Trypanosoma brucei RAB6-interacting golgin (Tb927.8.1150) [Q57VN9]

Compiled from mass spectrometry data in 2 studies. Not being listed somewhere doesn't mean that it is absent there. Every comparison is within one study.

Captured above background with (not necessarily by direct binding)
- anti-GFP pull-downs from bloodstream-form Trypanosoma brucei Lister 427 cells; 177R-TALE-YFP pull-down vs no-YFP control pull-down: quantified only in 177R-TALE (n=3)
- anti-GFP pull-downs from bloodstream-form Trypanosoma brucei Lister 427 cells; 177R-TALE-YFP pull-down vs ingiR-TALE-YFP pull-down: quantified only in 177R-TALE (n=3)
- mitochondria-enriched lysates of Trypanosoma brucei cells; TAC53 pull-down vs control pull-down: quantified only in TAC53 bait (n=3, technical repeats)